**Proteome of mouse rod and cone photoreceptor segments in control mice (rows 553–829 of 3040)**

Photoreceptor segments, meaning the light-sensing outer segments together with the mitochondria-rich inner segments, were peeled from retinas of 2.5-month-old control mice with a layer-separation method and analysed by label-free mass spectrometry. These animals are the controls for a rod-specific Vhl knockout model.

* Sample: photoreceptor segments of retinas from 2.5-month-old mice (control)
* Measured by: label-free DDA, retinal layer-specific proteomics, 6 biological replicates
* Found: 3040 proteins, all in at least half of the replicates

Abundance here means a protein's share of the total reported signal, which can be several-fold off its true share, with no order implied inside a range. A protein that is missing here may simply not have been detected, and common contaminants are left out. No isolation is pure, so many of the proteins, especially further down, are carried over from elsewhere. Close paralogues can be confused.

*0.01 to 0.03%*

| gene | accession | name |
| --- | --- | --- |
| Abca8a | Q8K442 | ABC-type organic anion transporter ABCA8A |
| Abcb6 | Q9DC29 | ATP-binding cassette sub-family B member 6 |
| Abcf1 | Q6P542 | ATP-binding cassette sub-family F member 1 |
| Abcf2 | Q99LE6 | ATP-binding cassette sub-family F member 2 |
| Aco1 | P28271 | Cytoplasmic aconitate hydratase |
| Acot13 | Q9CQR4 | Acyl-coenzyme A thioesterase 13 |
| Actn1 | Q7TPR4 | Alpha-actinin-1 |
| Actr1a | P61164 | Alpha-centractin |
| Actr2 | P61161 | Actin-related protein 2 |
| Acy1 | Q99JW2 | Aminoacylase-1 |
| Afg3l2 | Q8JZQ2 | Mitochondrial inner membrane m-AAA protease component AFG3L2 |
| Aftph | Q80WT5 | Aftiphilin |
| Ago2 | Q8CJG0 | Protein argonaute-2 |
| Ahcyl1 | Q80SW1 | S-adenosylhomocysteine hydrolase-like protein 1 |
| Aipl1 | Q924K1 | Aryl-hydrocarbon-interacting protein-like 1 |
| Akr1a1 | Q9JII6 | Aldo-keto reductase family 1 member A1 |
| Akr7a2 | Q8CG76 | Aflatoxin B1 aldehyde reductase member 2 |
| Anxa5 | P48036 | Annexin A5 |
| Ap2b1 | Q9DBG3 | AP-2 complex subunit beta |
| Ap3b2 | Q9JME5 | AP-3 complex subunit beta-2 |
| Apoo | Q9DCZ4 | MICOS complex subunit Mic26 |
| Apool | Q78IK4 | MICOS complex subunit Mic27 |
| Aqp1 | Q02013 | Aquaporin-1 |
| Arpc1a | Q9R0Q6 | Actin-related protein 2/3 complex subunit 1A |
| As3mt | Q91WU5 | Arsenite methyltransferase |
| Asl | Q91YI0 | Argininosuccinate lyase |
| Atic | Q9CWJ9 | Bifunctional purine biosynthesis protein ATIC |
| Atp1a2 | Q6PIE5 | Sodium/potassium-transporting ATPase subunit alpha-2 |
| Atp5mg | Q9CPQ8 | ATP synthase F(0) complex subunit g, mitochondrial |
| Atp6v1d | P57746 | V-type proton ATPase subunit D |
| Atp8a2 | P98200 | Phospholipid-transporting ATPase IB |
| Baz1b | Q9Z277 | Tyrosine-protein kinase BAZ1B |
| Bbs4 | Q8C1Z7 | BBSome complex member BBS4 |
| Bcat1 | P24288 | Branched-chain-amino-acid aminotransferase, cytosolic |
| Bin1 | O08539 | Myc box-dependent-interacting protein 1 |
| Btf3 | Q64152 | Transcription factor BTF3 |
| Bzw2 | Q91VK1 | eIF5-mimic protein 1 |
| Cacybp | Q9CXW3 | Calcyclin-binding protein |
| Cadm1 | Q8R5M8 | Cell adhesion molecule 1 |
| Calu | O35887 | Calumenin |
| Cap1 | P40124 | Adenylyl cyclase-associated protein 1 |
| Caprin1 | Q60865 | Caprin-1 |
| Capzb | P47757 | F-actin-capping protein subunit beta |
| Cbr4 | Q91VT4 | 3-oxoacyl-[acyl-carrier-protein] reductase |
| Ccdc124 | Q9D8X2 | Coiled-coil domain-containing protein 124 |
| Cdc37 | Q61081 | Hsp90 co-chaperone Cdc37 |
| Chchd3 | Q9CRB9 | MICOS complex subunit Mic19 |
| Chchd6 | Q91VN4 | MICOS complex subunit Mic25 |
| Cirbp | P60824 | Cold-inducible RNA-binding protein |
| Ckap5 | A2AGT5 | Cytoskeleton-associated protein 5 |
| Cmpk1 | Q9DBP5 | UMP-CMP kinase |
| Cnot1 | Q6ZQ08 | CCR4-NOT transcription complex subunit 1 |
| Cops2 | P61202 | COP9 signalosome complex subunit 2 |
| Cox6c | Q9CPQ1 | Cytochrome c oxidase subunit 6C |
| Cp | Q61147 | Ceruloplasmin |
| Crybb2 | P62696 | Beta-crystallin B2 |
| Ctsd | P18242 | Cathepsin D |
| Dcps | Q9DAR7 | m7GpppX diphosphatase |
| Ddah1 | Q9CWS0 | N(G),N(G)-dimethylarginine dimethylaminohydrolase 1 |
| Ddah2 | Q99LD8 | Putative hydrolase DDAH2 |
| Ddost | O54734 | Dolichyl-diphosphooligosaccharide--protein glycosyltransferase 48 kDa subunit |
| Ddx17 | Q501J6 | Probable ATP-dependent RNA helicase DDX17 |
| Ddx19a | Q61655 | ATP-dependent RNA helicase DDX19A |
| Ddx21 | Q9JIK5 | Nucleolar RNA helicase 2 |
| Dgke | Q9R1C6 | Diacylglycerol kinase epsilon |
| Dhx15 | O35286 | ATP-dependent RNA helicase DHX15 |
| Dhx9 | O70133 | ATP-dependent RNA helicase A |
| Dis3 | Q9CSH3 | Exosome complex exonuclease RRP44 |
| Dnaja2 | Q9QYJ0 | DnaJ homolog subfamily A member 2 |
| Dnajc11 | Q5U458 | DnaJ homolog subfamily C member 11 |
| Dnm1l | Q8K1M6 | Dynamin-1-like protein |
| Dpp3 | Q99KK7 | Dipeptidyl peptidase 3 |
| Dynlrb1 | P62627 | Dynein light chain roadblock-type 1 |
| Eif2s1 | Q6ZWX6 | Eukaryotic translation initiation factor 2 subunit 1 |
| Eif2s2 | Q99L45 | Eukaryotic translation initiation factor 2 subunit 2 |
| Eif3b | Q8JZQ9 | Eukaryotic translation initiation factor 3 subunit B |
| Eif3c | Q8R1B4 | Eukaryotic translation initiation factor 3 subunit C |
| Eif3d | O70194 | Eukaryotic translation initiation factor 3 subunit D |
| Eif3i | Q9QZD9 | Eukaryotic translation initiation factor 3 subunit I |
| Eif4a2 | P10630 | Eukaryotic initiation factor 4A-II |
| Eif4a3 | Q91VC3 | Eukaryotic initiation factor 4A-III |
| Eif4g2 | Q62448 | Eukaryotic translation initiation factor 4 gamma 2 |
| Eif5b | Q05D44 | Eukaryotic translation initiation factor 5B |
| Elavl1 | P70372 | ELAV-like protein 1 |
| Elmod2 | Q8BGF6 | ELMO domain-containing protein 2 |
| Eloc | P83940 | Elongin-C |
| Erlin2 | Q8BFZ9 | Erlin-2 |
| Ezr | P26040 | Ezrin |
| Fam3c | Q91VU0 | Protein FAM3C |
| Fasn | P19096 | Fatty acid synthase |
| Fsd1l | Q8BYN5 | FSD1-like protein |
| Fth1 | P09528 | Ferritin heavy chain |
| Fus | P56959 | RNA-binding protein FUS |
| Fxr1 | Q61584 | RNA-binding protein FXR1 |
| Fyco1 | Q8VDC1 | FYVE and coiled-coil domain-containing protein 1 |
| G3bp1 | P97855 | Ras GTPase-activating protein-binding protein 1 |
| Gart | Q64737 | Trifunctional purine biosynthetic protein adenosine-3 |
| Get3 | O54984 | ATPase GET3 |
| Gnao1 | P18872 | Guanine nucleotide-binding protein G(o) subunit alpha |
| Gorasp2 | Q99JX3 | Golgi reassembly-stacking protein 2 |
| Gpm6a | P35802 | Neuronal membrane glycoprotein M6-a |
| Grhpr | Q91Z53 | Glyoxylate reductase/hydroxypyruvate reductase |
| Gtpbp1 | O08582 | GTP-binding protein 1 |
| H1-1 | P43275 | Histone H1.1 |
| Hacd3 | Q8K2C9 | Very-long-chain (3R)-3-hydroxyacyl-CoA dehydratase 3 |
| Hagh | Q99KB8 | Hydroxyacylglutathione hydrolase, mitochondrial |
| Hars1 | Q61035 | Histidine--tRNA ligase, cytoplasmic |
| Hars2 | Q99KK9 | Histidine--tRNA ligase, mitochondrial |
| Hibch | Q8QZS1 | 3-hydroxyisobutyryl-CoA hydrolase, mitochondrial |
| Hnrnpa0 | Q9CX86 | Heterogeneous nuclear ribonucleoprotein A0 |
| Hnrnpc | Q9Z204 | Heterogeneous nuclear ribonucleoproteins C1/C2 |
| Hnrnpul2 | Q00PI9 | Heterogeneous nuclear ribonucleoprotein U-like protein 2 |
| Hpcal1 | P62748 | Hippocalcin-like protein 1 |
| Hsd17b12 | O70503 | Very-long-chain 3-oxoacyl-CoA reductase |
| Htra2 | Q9JIY5 | Serine protease HTRA2, mitochondrial |
| Hyou1 | Q9JKR6 | Hypoxia up-regulated protein 1 |
| Iars1 | Q8BU30 | Isoleucine--tRNA ligase, cytoplasmic |
| Ide | Q9JHR7 | Insulin-degrading enzyme |
| Ift80 | Q8K057 | Intraflagellar transport protein 80 homolog |
| Inpp1 | P49442 | Inositol polyphosphate 1-phosphatase |
| Ipo5 | Q8BKC5 | Importin-5 |
| Khdrbs1 | Q60749 | KH domain-containing, RNA-binding, signal transduction-associated protein 1 |
| Kiaa1549 | Q68FD9 | UPF0606 protein KIAA1549 |
| Kpna2 | P52293 | Importin subunit alpha-1 |
| Lap3 | Q9CPY7 | Cytosol aminopeptidase |
| Lasp1 | Q61792 | LIM and SH3 domain protein 1 |
| Lima1 | Q9ERG0 | LIM domain and actin-binding protein 1 |
| Lman1 | Q9D0F3 | Protein ERGIC-53 |
| Lrrc59 | Q922Q8 | Leucine-rich repeat-containing protein 59 |
| Lsm14a | Q8K2F8 | Protein LSM14 homolog A |
| Macroh2a1 | Q9QZQ8 | Core histone macro-H2A.1 |
| Marcks | P26645 | Myristoylated alanine-rich C-kinase substrate |
| Mars1 | Q68FL6 | Methionine--tRNA ligase, cytoplasmic |
| Matr3 | Q8K310 | Matrin-3 |
| Mecp2 | Q9Z2D6 | Methyl-CpG-binding protein 2 |
| Mif | P34884 | Macrophage migration inhibitory factor |
| Mtarc2 | Q922Q1 | Mitochondrial amidoxime reducing component 2 |
| Mtch2 | Q791V5 | Mitochondrial carrier homolog 2 |
| Mtco1 | P00397 | Cytochrome c oxidase subunit 1 |
| Mtdh | Q80WJ7 | Protein LYRIC |
| Myef2 | Q8C854 | Myelin expression factor 2 |
| Myh14 | Q6URW6 | Myosin-14 |
| Myo6 | Q64331 | Unconventional myosin-VI |
| Nae1 | Q8VBW6 | NEDD8-activating enzyme E1 regulatory subunit |
| Nagk | Q9QZ08 | N-acetyl-D-glucosamine kinase |
| Napg | Q9CWZ7 | Gamma-soluble NSF attachment protein |
| Naxd | Q9CZ42 | ATP-dependent (S)-NAD(P)H-hydrate dehydratase |
| Ndrg3 | Q9QYF9 | Protein NDRG3 |
| Ndufa11 | Q9D8B4 | NADH dehydrogenase [ubiquinone] 1 alpha subcomplex subunit 11 |
| Ndufa6 | Q9CQZ5 | NADH dehydrogenase [ubiquinone] 1 alpha subcomplex subunit 6 |
| Ndufa8 | Q9DCJ5 | NADH dehydrogenase [ubiquinone] 1 alpha subcomplex subunit 8 |
| Ndufb11 | O09111 | NADH dehydrogenase [ubiquinone] 1 beta subcomplex subunit 11, mitochondrial |
| Ndufb3 | Q9CQZ6 | NADH dehydrogenase [ubiquinone] 1 beta subcomplex subunit 3 |
| Ndufs6 | P52503 | NADH dehydrogenase [ubiquinone] iron-sulfur protein 6, mitochondrial |
| Nedd4 | P46935 | E3 ubiquitin-protein ligase NEDD4 |
| Nipsnap2 | O55126 | Protein NipSnap homolog 2 |
| Nme3 | Q9WV85 | Nucleoside diphosphate kinase 3 |
| Nmt1 | O70310 | Glycylpeptide N-tetradecanoyltransferase 1 |
| Nsfl1c | Q9CZ44 | NSFL1 cofactor p47 |
| Nudc | O35685 | Nuclear migration protein nudC |
| Optn | Q8K3K8 | Optineurin |
| Pafah1b2 | Q61206 | Platelet-activating factor acetylhydrolase IB subunit alpha2 |
| Paxbp1 | P58501 | PAX3- and PAX7-binding protein 1 |
| Pbrm1 | Q8BSQ9 | Protein polybromo-1 |
| Pcbp1 | P60335 | Poly(rC)-binding protein 1 |
| Pcmtd2 | Q8BHD8 | Protein-L-isoaspartate O-methyltransferase domain-containing protein 2 |
| Pde6d | O55057 | Retinal rod rhodopsin-sensitive cGMP 3',5'-cyclic phosphodiesterase subunit delta |
| Pfkfb2 | P70265 | 6-phosphofructo-2-kinase/fructose-2,6-bisphosphatase 2 |
| Pfn2 | Q9JJV2 | Profilin-2 |
| Pgam5 | Q8BX10 | Serine/threonine-protein phosphatase PGAM5, mitochondrial |
| Pgls | Q9CQ60 | 6-phosphogluconolactonase |
| Pgrmc1 | O55022 | Membrane-associated progesterone receptor component 1 |
| Phpt1 | Q9DAK9 | 14 kDa phosphohistidine phosphatase |
| Plekha7 | Q3UIL6 | Pleckstrin homology domain-containing family A member 7 |
| Poc5 | Q9DBS8 | Centrosomal protein POC5 |
| Ppm1b | P36993 | Protein phosphatase 1B |
| Ppp1r7 | Q3UM45 | Protein phosphatase 1 regulatory subunit 7 |
| Ppp5c | Q60676 | Serine/threonine-protein phosphatase 5 |
| Prkaca | P05132 | cAMP-dependent protein kinase catalytic subunit alpha |
| Prpsap2 | Q8R574 | Phosphoribosyl pyrophosphate synthase-associated protein 2 |
| Psip1 | Q99JF8 | PC4 and SFRS1-interacting protein |
| Psma2 | P49722 | Proteasome subunit alpha type-2 |
| Psma4 | Q9R1P0 | Proteasome subunit alpha type-4 |
| Psmb4 | P99026 | Proteasome subunit beta type-4 |
| Psmb6 | Q60692 | Proteasome subunit beta type-6 |
| Psmb7 | P70195 | Proteasome subunit beta type-7 |
| Psmc1 | P62192 | 26S proteasome regulatory subunit 4 |
| Psmc3 | O88685 | 26S proteasome regulatory subunit 6A |
| Psmc4 | P54775 | 26S proteasome regulatory subunit 6B |
| Psmd11 | Q8BG32 | 26S proteasome non-ATPase regulatory subunit 11 |
| Psmd13 | Q9WVJ2 | 26S proteasome non-ATPase regulatory subunit 13 |
| Psmd3 | P14685 | 26S proteasome non-ATPase regulatory subunit 3 |
| Pspc1 | Q8R326 | Paraspeckle component 1 |
| Ptges2 | Q8BWM0 | Prostaglandin E synthase 2 |
| Ptma | P26350 | Prothymosin alpha |
| Ptms | Q9D0J8 | Parathymosin |
| Pycr3 | Q9DCC4 | Pyrroline-5-carboxylate reductase 3 |
| Qrich1 | Q3UA37 | Transcriptional regulator QRICH1 |
| Rab10 | P61027 | Ras-related protein Rab-10 |
| Rab18 | P35293 | Ras-related protein Rab-18 |
| Rab28 | Q99KL7 | Ras-related protein Rab-28 |
| Rab2a | P53994 | Ras-related protein Rab-2A |
| Rab3a | P63011 | Ras-related protein Rab-3A |
| Rad23b | P54728 | UV excision repair protein RAD23 homolog B |
| Rars1 | Q9D0I9 | Arginine--tRNA ligase, cytoplasmic |
| Rbp1 | Q00915 | Retinol-binding protein 1 |
| Rdx | P26043 | Radixin |
| Reep6 | Q9JM62 | Receptor expression-enhancing protein 6 |
| Rida | P52760 | 2-iminobutanoate/2-iminopropanoate deaminase |
| Rilp | Q5ND29 | Rab-interacting lysosomal protein |
| RO60 | O08848 | RNA-binding protein Ro60 |
| Rpl11 | Q9CXW4 | Large ribosomal subunit protein uL5 |
| Rpl19 | P84099 | Large ribosomal subunit protein eL19 |
| Rpl28 | P41105 | Large ribosomal subunit protein eL28 |
| Rpl30 | P62889 | Large ribosomal subunit protein eL30 |
| Rpl32 | P62911 | Large ribosomal subunit protein eL32 |
| Rpl34 | Q9D1R9 | Large ribosomal subunit protein eL34 |
| Rpl38 | Q9JJI8 | Large ribosomal subunit protein eL38 |
| Rpl7 | P14148 | Large ribosomal subunit protein uL30 |
| Rpn2 | Q9DBG6 | Dolichyl-diphosphooligosaccharide--protein glycosyltransferase subunit 2 |
| Rps15 | P62843 | Small ribosomal subunit protein uS19 |
| Rps26 | P62855 | Small ribosomal subunit protein eS26 |
| Rps28 | P62858 | Small ribosomal subunit protein eS28 |
| Rps5 | P97461 | Small ribosomal subunit protein uS7 |
| Rtn1 | Q8K0T0 | Reticulon-1 |
| Rufy3 | Q9D394 | Protein RUFY3 |
| Scp2 | P32020 | Sterol carrier protein 2 |
| Sec14l2 | Q99J08 | SEC14-like protein 2 |
| Sec22b | O08547 | Vesicle-trafficking protein SEC22b |
| Septin2 | P42208 | Septin-2 |
| Sf3b3 | Q921M3 | Splicing factor 3B subunit 3 |
| Sfpq | Q8VIJ6 | Splicing factor, proline- and glutamine-rich |
| Sh3gl2 | Q62420 | Endophilin-A1 |
| Slc1a3 | P56564 | Excitatory amino acid transporter 1 |
| Slc25a35 | Q5SWT3 | Solute carrier family 25 member 35 |
| Slc38a3 | Q9DCP2 | Sodium-coupled neutral amino acid transporter 3 |
| Smc1a | Q9CU62 | Structural maintenance of chromosomes protein 1A |
| Smc3 | Q9CW03 | Structural maintenance of chromosomes protein 3 |
| Snap91 | Q61548 | Clathrin coat assembly protein AP180 |
| Sncb | Q91ZZ3 | Beta-synuclein |
| Spr | Q64105 | Sepiapterin reductase |
| Srp54 | P14576 | Signal recognition particle subunit SRP54 |
| Srsf1 | Q6PDM2 | Serine/arginine-rich splicing factor 1 |
| Ssb | P32067 | Lupus La protein homolog |
| Ssbp1 | Q9CYR0 | Single-stranded DNA-binding protein, mitochondrial |
| Stoml2 | Q99JB2 | Stomatin-like protein 2, mitochondrial |
| Strap | Q9Z1Z2 | Serine-threonine kinase receptor-associated protein |
| Sub1 | P11031 | Activated RNA polymerase II transcriptional coactivator p15 |
| Syt1 | P46096 | Synaptotagmin-1 |
| Taok3 | Q8BYC6 | Serine/threonine-protein kinase TAO3 |
| Tardbp | Q921F2 | TAR DNA-binding protein 43 |
| Tcea1 | P10711 | Transcription elongation factor A protein 1 |
| Tdrd7 | Q8K1H1 | Tudor domain-containing protein 7 |
| Thop1 | Q8C1A5 | Thimet oligopeptidase |
| Tmed2 | Q9R0Q3 | Transmembrane emp24 domain-containing protein 2 |
| Tnfaip3 | Q60769 | Tumor necrosis factor alpha-induced protein 3 |
| Tnpo1 | Q8BFY9 | Transportin-1 |
| Tpp2 | Q64514 | Tripeptidyl-peptidase 2 |
| Ttc8 | Q8VD72 | Tetratricopeptide repeat protein 8 |
| Txn | P10639 | Thioredoxin |
| U2af2 | P26369 | Splicing factor U2AF 65 kDa subunit |
| Uba2 | Q9Z1F9 | SUMO-activating enzyme subunit 2 |
| Uba3 | Q8C878 | NEDD8-activating enzyme E1 catalytic subunit |
| Ube2n | P61089 | Ubiquitin-conjugating enzyme E2 N |
| Ublcp1 | Q8BGR9 | Ubiquitin-like domain-containing CTD phosphatase 1 |
| Uchl5 | Q9WUP7 | Ubiquitin carboxyl-terminal hydrolase isozyme L5 |
| Uggt1 | Q6P5E4 | UDP-glucose:glycoprotein glucosyltransferase 1 |
| Uso1 | Q9Z1Z0 | General vesicular transport factor p115 |
| Usp5 | P56399 | Ubiquitin carboxyl-terminal hydrolase 5 |
| Vapa | Q9WV55 | Vesicle-associated membrane protein-associated protein A |
| Vapb | Q9QY76 | Vesicle-associated membrane protein-associated protein B |
| Wars1 | P32921 | Tryptophan--tRNA ligase, cytoplasmic |
| Wdr19 | Q3UGF1 | WD repeat-containing protein 19 |
| Xpnpep1 | Q6P1B1 | Xaa-Pro aminopeptidase 1 |
| Ybx1 | P62960 | Y-box-binding protein 1 |
| Ywhab | Q9CQV8 | 14-3-3 protein beta/alpha |
| Ywhaq | P68254 | 14-3-3 protein theta |